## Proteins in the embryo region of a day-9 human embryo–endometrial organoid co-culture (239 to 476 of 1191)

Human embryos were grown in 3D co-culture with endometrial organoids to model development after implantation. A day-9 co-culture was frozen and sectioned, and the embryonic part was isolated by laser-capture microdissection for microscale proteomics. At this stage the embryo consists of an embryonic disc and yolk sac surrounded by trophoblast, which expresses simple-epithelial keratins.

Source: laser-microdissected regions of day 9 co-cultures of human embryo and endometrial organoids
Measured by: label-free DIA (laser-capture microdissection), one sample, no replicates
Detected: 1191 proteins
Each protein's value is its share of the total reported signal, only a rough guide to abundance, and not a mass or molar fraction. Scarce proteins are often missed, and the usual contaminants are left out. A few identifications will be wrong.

| Gene | Description | Share (%) |
| --- | --- | --- |
| HSPA1A/HSPA1B | Heat shock 70 kDa protein 1A | 0.077 |
| VAT1 | Synaptic vesicle membrane protein VAT-1 homolog | 0.077 |
| MYL12B/MYL12A | Myosin regulatory light chain 12B | 0.077 |
| HSPA9 | Stress-70 protein, mitochondrial | 0.077 |
| CACYBP | Calcyclin-binding protein | 0.076 |
| PAICS | Bifunctional phosphoribosylaminoimidazole carboxylase/phosphoribosylaminoimidazole succinocarboxamide synthetase | 0.076 |
| PSMC4 | 26S proteasome regulatory subunit 6B | 0.076 |
| DAD1 | Dolichyl-diphosphooligosaccharide--protein glycosyltransferase subunit DAD1 | 0.075 |
| RPS7 | Small ribosomal subunit protein eS7 | 0.075 |
| COPB2 | Coatomer subunit beta' | 0.074 |
| RAN | GTP-binding nuclear protein Ran | 0.074 |
| PSMC1 | 26S proteasome regulatory subunit 4 | 0.074 |
| RAB5A | Ras-related protein Rab-5A | 0.074 |
| RPS23 | Small ribosomal subunit protein uS12 | 0.074 |
| TUFM | Elongation factor Tu, mitochondrial | 0.074 |
| MTHFD1 | C-1-tetrahydrofolate synthase, cytoplasmic | 0.073 |
| TPM1 | Tropomyosin alpha-1 chain | 0.073 |
| GNB2 | Guanine nucleotide-binding protein G(I)/G(S)/G(T) subunit beta-2 | 0.073 |
| LMAN1 | Protein ERGIC-53 | 0.073 |
| SERBP1 | SERPINE1 mRNA-binding protein 1 | 0.073 |
| RAB6A | Ras-related protein Rab-6A | 0.072 |
| ILF3 | Interleukin enhancer-binding factor 3 | 0.072 |
| AGT | Angiotensinogen | 0.072 |
| SNRPA1 | U2 small nuclear ribonucleoprotein A' | 0.071 |
| XRCC6 | X-ray repair cross-complementing protein 6 | 0.071 |
| EIF2S3 | Eukaryotic translation initiation factor 2 subunit 3 | 0.071 |
| AHCY | Adenosylhomocysteinase | 0.071 |
| PSMC5 | 26S proteasome regulatory subunit 8 | 0.071 |
| RPL30 | Large ribosomal subunit protein eL30 | 0.07 |
| RPS12 | Small ribosomal subunit protein eS12 | 0.07 |
| PRDX2 | Peroxiredoxin-2 | 0.07 |
| FLNC | Filamin-C | 0.07 |
| LCP1 | Plastin-2 | 0.069 |
| PSMA7 | Proteasome subunit alpha type-7 | 0.069 |
| JCHAIN | Immunoglobulin J chain | 0.069 |
| VPS35 | Vacuolar protein sorting-associated protein 35 | 0.069 |
| S100A14 | Protein S100-A14 | 0.069 |
| CSE1L | Exportin-2 | 0.068 |
| RARS1 | Arginine--tRNA ligase, cytoplasmic | 0.067 |
| CNDP2 | Cytosolic non-specific dipeptidase | 0.067 |
| MUC16 | Mucin-16 | 0.067 |
| BCAP31 | B-cell receptor-associated protein 31 | 0.067 |
| LRP2 | Low-density lipoprotein receptor-related protein 2 | 0.066 |
| PHB1 | Prohibitin 1 | 0.066 |
| CLIC3 | Chloride intracellular channel protein 3 | 0.066 |
| DHX15 | ATP-dependent RNA helicase DHX15 | 0.066 |
| APOE | Apolipoprotein E | 0.066 |
| BZW2 | eIF5-mimic protein 1 | 0.065 |
| SNRNP70 | U1 small nuclear ribonucleoprotein 70 kDa | 0.065 |
| PSMA6 | Proteasome subunit alpha type-6 | 0.064 |
| EHD1 | EH domain-containing protein 1 | 0.064 |
| CFH | Complement factor H | 0.064 |
| RPL34 | Large ribosomal subunit protein eL34 | 0.064 |
| CCT5 | T-complex protein 1 subunit epsilon | 0.064 |
| TACSTD2 | Tumor-associated calcium signal transducer 2 | 0.064 |
| HSPA4 | Heat shock 70 kDa protein 4 | 0.063 |
| KHSRP | Far upstream element-binding protein 2 | 0.063 |
| RPL35 | Large ribosomal subunit protein uL29 | 0.063 |
| PSMD11 | 26S proteasome non-ATPase regulatory subunit 11 | 0.063 |
| ACTN1 | Alpha-actinin-1 | 0.063 |
| SFPQ | Splicing factor, proline- and glutamine-rich | 0.063 |
| ANP32A | Acidic leucine-rich nuclear phosphoprotein 32 family member A | 0.063 |
| CCT7 | T-complex protein 1 subunit eta | 0.063 |
| MYH10 | Myosin-10 | 0.063 |
| SRRM2 | Serine/arginine repetitive matrix protein 2 | 0.062 |
| SF3B2 | Splicing factor 3B subunit 2 | 0.062 |
| APMAP | Adipocyte plasma membrane-associated protein | 0.062 |
| TMX1 | Thioredoxin-related transmembrane protein 1 | 0.062 |
| ALPG | Alkaline phosphatase, germ cell type | 0.062 |
| RBM39 | RNA-binding protein 39 | 0.062 |
| LMNB2 | Lamin-B2 | 0.062 |
| ITGB1 | Integrin beta-1 | 0.061 |
| HNRNPA3 | Heterogeneous nuclear ribonucleoprotein A3 | 0.061 |
| UPP1 | Uridine phosphorylase 1 | 0.061 |
| ATP1A1 | Sodium/potassium-transporting ATPase subunit alpha-1 | 0.06 |
| CORO1C | Coronin-1C | 0.06 |
| QSOX1 | Sulfhydryl oxidase 1 | 0.06 |
| PLOD2 | Procollagen-lysine,2-oxoglutarate 5-dioxygenase 2 | 0.06 |
| RPS10 | Small ribosomal subunit protein eS10 | 0.06 |
| PDIA4 | Protein disulfide-isomerase A4 | 0.06 |
| MUC5AC | Mucin-5AC | 0.06 |
| CLTA | Clathrin light chain A | 0.06 |
| THRAP3 | Thyroid hormone receptor-associated protein 3 | 0.06 |
| U2AF2 | Splicing factor U2AF 65 kDa subunit | 0.06 |
| SLC30A1 | Proton-coupled zinc antiporter SLC30A1 | 0.06 |
| CTNND1 | Catenin delta-1 | 0.059 |
| DNMT3L | DNA (cytosine-5)-methyltransferase 3-like | 0.059 |
| PHGDH | D-3-phosphoglycerate dehydrogenase | 0.059 |
| CP | Ceruloplasmin | 0.058 |
| GANAB | Neutral alpha-glucosidase AB | 0.058 |
| PSMD13 | 26S proteasome non-ATPase regulatory subunit 13 | 0.058 |
| MOGS | Mannosyl-oligosaccharide glucosidase | 0.058 |
| SNRPD1 | Small nuclear ribonucleoprotein Sm D1 | 0.057 |
| G6PD | Glucose-6-phosphate 1-dehydrogenase | 0.057 |
| SEC11A | Signal peptidase complex catalytic subunit SEC11A | 0.057 |
| TALDO1 | Transaldolase | 0.057 |
| SNU13 | NHP2-like protein 1 | 0.057 |
| DNM1L | Dynamin-1-like protein | 0.057 |
| DDX21 | Nucleolar RNA helicase 2 | 0.057 |
| RPS17 | Small ribosomal subunit protein eS17 | 0.056 |
| EIF2S1 | Eukaryotic translation initiation factor 2 subunit 1 | 0.056 |
| EPRS1 | Bifunctional glutamate/proline--tRNA ligase | 0.056 |
| CTTN | Src substrate cortactin | 0.056 |
| ARF4 | ADP-ribosylation factor 4 | 0.056 |
| RPL9 | Large ribosomal subunit protein uL6 | 0.056 |
| XRCC5 | X-ray repair cross-complementing protein 5 | 0.056 |
| NONO | Non-POU domain-containing octamer-binding protein | 0.055 |
| PSMD1 | 26S proteasome non-ATPase regulatory subunit 1 | 0.055 |
| CLIC1 | Chloride intracellular channel protein 1 | 0.055 |
| MATR3 | Matrin-3 | 0.055 |
| PSMD2 | 26S proteasome non-ATPase regulatory subunit 2 | 0.055 |
| GSPT1 | Eukaryotic peptide chain release factor GTP-binding subunit ERF3A | 0.054 |
| RCC2 | Protein RCC2 | 0.054 |
| EIF1AY/EIF1AX | Eukaryotic translation initiation factor 1A, Y-chromosomal | 0.054 |
| APEX1 | DNA repair nuclease/redox regulator APEX1 | 0.054 |
| NAT10 | RNA cytidine acetyltransferase | 0.054 |
| NPEPPS | Puromycin-sensitive aminopeptidase | 0.054 |
| RUVBL1 | RuvB-like 1 | 0.054 |
| HSD17B4 | Peroxisomal multifunctional enzyme type 2 | 0.054 |
| RPL10A | Large ribosomal subunit protein uL1 | 0.054 |
| PGAM1 | Phosphoglycerate mutase 1 | 0.054 |
| RPS19 | Small ribosomal subunit protein eS19 | 0.053 |
| BLMH | Bleomycin hydrolase | 0.053 |
| AP2M1 | AP-2 complex subunit mu | 0.053 |
| CANX | Calnexin | 0.053 |
| SLC16A3 | Monocarboxylate transporter 4 | 0.053 |
| IGF2BP1 | Insulin-like growth factor 2 mRNA-binding protein 1 | 0.053 |
| SSR1 | Translocon-associated protein subunit alpha | 0.053 |
| MSN | Moesin | 0.053 |
| RBBP4 | Histone-binding protein RBBP4 | 0.052 |
| NID1 | Nidogen-1 | 0.052 |
| FUS | RNA-binding protein FUS | 0.052 |
| PSMC3 | 26S proteasome regulatory subunit 6A | 0.052 |
| PRKDC | DNA-dependent protein kinase catalytic subunit | 0.052 |
| SF3B1 | Splicing factor 3B subunit 1 | 0.052 |
| STS | Steryl-sulfatase | 0.051 |
| CALR | Calreticulin | 0.051 |
| RDX | Radixin | 0.051 |
| BANF1 | Barrier-to-autointegration factor | 0.051 |
| IDH1 | Isocitrate dehydrogenase [NADP] cytoplasmic | 0.051 |
| GCN1 | Stalled ribosome sensor GCN1 | 0.051 |
| SHMT2 | Serine hydroxymethyltransferase, mitochondrial | 0.051 |
| ATIC | Bifunctional purine biosynthesis protein ATIC | 0.051 |
| PRSS8 | Prostasin | 0.051 |
| TFRC | Transferrin receptor protein 1 | 0.051 |
| HSPB1 | Heat shock protein beta-1 | 0.051 |
| ELAVL1 | ELAV-like protein 1 | 0.05 |
| SNX2 | Sorting nexin-2 | 0.05 |
| P4HA1 | Prolyl 4-hydroxylase subunit alpha-1 | 0.05 |
| AARS1 | Alanine--tRNA ligase, cytoplasmic | 0.05 |
| POR | NADPH--cytochrome P450 reductase | 0.05 |
| FTH1 | Ferritin heavy chain | 0.05 |
| TFG | Protein TFG | 0.049 |
| PAPOLA | Poly(A) polymerase alpha | 0.049 |
| SUMO1P1/SUMO1 | Small ubiquitin-related modifier 5 | 0.049 |
| PIGR | Polymeric immunoglobulin receptor | 0.049 |
| AK4 | Adenylate kinase 4, mitochondrial | 0.049 |
| EIF4B | Eukaryotic translation initiation factor 4B | 0.049 |
| ATP2A2 | Sarcoplasmic/endoplasmic reticulum calcium ATPase 2 | 0.049 |
| MBOAT7 | Membrane-bound acylglycerophosphatidylinositol O-acyltransferase MBOAT7 | 0.049 |
| RUVBL2 | RuvB-like 2 | 0.049 |
| RPL32 | Large ribosomal subunit protein eL32 | 0.048 |
| FN1 | Fibronectin | 0.048 |
| PFKL | ATP-dependent 6-phosphofructokinase, liver type | 0.048 |
| RBM14 | RNA-binding protein 14 | 0.048 |
| PSMD6 | 26S proteasome non-ATPase regulatory subunit 6 | 0.048 |
| DARS1 | Aspartate--tRNA ligase, cytoplasmic | 0.048 |
| RAB14 | Ras-related protein Rab-14 | 0.048 |
| PSMB4 | Proteasome subunit beta type-4 | 0.048 |
| SPTAN1 | Spectrin alpha chain, non-erythrocytic 1 | 0.048 |
| HSPB8 | Heat shock protein beta-8 | 0.048 |
| POLD1 | DNA polymerase delta catalytic subunit | 0.048 |
| SSB | Lupus La protein | 0.048 |
| ANXA3 | Annexin A3 | 0.048 |
| DNAJA2 | DnaJ homolog subfamily A member 2 | 0.048 |
| PTGES3 | Prostaglandin E synthase 3 | 0.048 |
| RPL26 | Large ribosomal subunit protein uL24 | 0.047 |
| C4BPA | C4b-binding protein alpha chain | 0.047 |
| EEF1B2 | Elongation factor 1-beta | 0.047 |
| IPO7 | Importin-7 | 0.047 |
| CTSD | Cathepsin D | 0.047 |
| GART | Trifunctional purine biosynthetic protein adenosine-3 | 0.047 |
| KPNB1 | Importin subunit beta-1 | 0.047 |
| PSAP | Prosaposin | 0.047 |
| CCT4 | T-complex protein 1 subunit delta | 0.047 |
| COPB1 | Coatomer subunit beta | 0.047 |
| ARPC4 | Actin-related protein 2/3 complex subunit 4 | 0.047 |
| APRT | Adenine phosphoribosyltransferase | 0.047 |
| LGALS1 | Galectin-1 | 0.046 |
| PLS3 | Plastin-3 | 0.046 |
| VAPB | Vesicle-associated membrane protein-associated protein B/C | 0.046 |
| EIF3A | Eukaryotic translation initiation factor 3 subunit A | 0.046 |
| DDX3X | ATP-dependent RNA helicase DDX3X | 0.046 |
| SPTBN1 | Spectrin beta chain, non-erythrocytic 1 | 0.046 |
| SYNCRIP | Heterogeneous nuclear ribonucleoprotein Q | 0.046 |
| PSMD3 | 26S proteasome non-ATPase regulatory subunit 3 | 0.045 |
| ATP5MG | ATP synthase F(0) complex subunit g, mitochondrial | 0.045 |
| SRSF9 | Serine/arginine-rich splicing factor 9 | 0.045 |
| RAB2A | Ras-related protein Rab-2A | 0.045 |
| TKT | Transketolase | 0.045 |
| PSPC1 | Paraspeckle component 1 | 0.045 |
| SLC7A5 | Large neutral amino acids transporter small subunit 1 | 0.045 |
| ZYX | Zyxin | 0.045 |
| ERP29 | Endoplasmic reticulum resident protein 29 | 0.045 |
| TUBB6 | Tubulin beta-6 chain | 0.044 |
| SEPTIN7 | Septin-7 | 0.044 |
| TMED9 | Transmembrane emp24 domain-containing protein 9 | 0.044 |
| ANXA11 | Annexin A11 | 0.044 |
| CYB5R3 | NADH-cytochrome b5 reductase 3 | 0.044 |
| RPL21 | Large ribosomal subunit protein eL21 | 0.044 |
| MYOF | Myoferlin | 0.044 |
| EIF3J | Eukaryotic translation initiation factor 3 subunit J | 0.044 |
| OTUB1 | Ubiquitin thioesterase OTUB1 | 0.043 |
| SOD2 | Superoxide dismutase [Mn], mitochondrial | 0.043 |
| VCL | Vinculin | 0.043 |
| CAPZB | F-actin-capping protein subunit beta | 0.043 |
| RPL36A/RPL36AL | Large ribosomal subunit protein eL42 | 0.043 |
| CLU | Clusterin | 0.043 |
| ISYNA1 | Inositol-3-phosphate synthase 1 | 0.043 |
| S100A8 | Protein S100-A8 | 0.042 |
| ATAD3B | ATPase family AAA domain-containing protein 3B | 0.042 |
| LGALS3 | Galectin-3 | 0.042 |
| CAPZA1 | F-actin-capping protein subunit alpha-1 | 0.042 |
| HRG | Histidine-rich glycoprotein | 0.042 |
| HK2 | Hexokinase-2 | 0.042 |
| DYNC1H1 | Cytoplasmic dynein 1 heavy chain 1 | 0.042 |
| SEPTIN9 | Septin-9 | 0.042 |
| P4HA2 | Prolyl 4-hydroxylase subunit alpha-2 | 0.042 |
| MCM2 | DNA replication licensing factor MCM2 | 0.041 |
| BUB3 | Mitotic checkpoint protein BUB3 | 0.041 |
| ATP1B1 | Sodium/potassium-transporting ATPase subunit beta-1 | 0.041 |
| SRI | Sorcin | 0.041 |
| SAFB | Scaffold attachment factor B1 | 0.041 |
| EIF3B | Eukaryotic translation initiation factor 3 subunit B | 0.041 |
| TMEM43 | Transmembrane protein 43 | 0.041 |
| HSD3B1/HSD3B2 | 3 beta-hydroxysteroid dehydrogenase/Delta 5-->4-isomerase type 1 | 0.041 |
| HNRNPUL2 | Heterogeneous nuclear ribonucleoprotein U-like protein 2 | 0.041 |
| SPCS2 | Signal peptidase complex subunit 2 | 0.041 |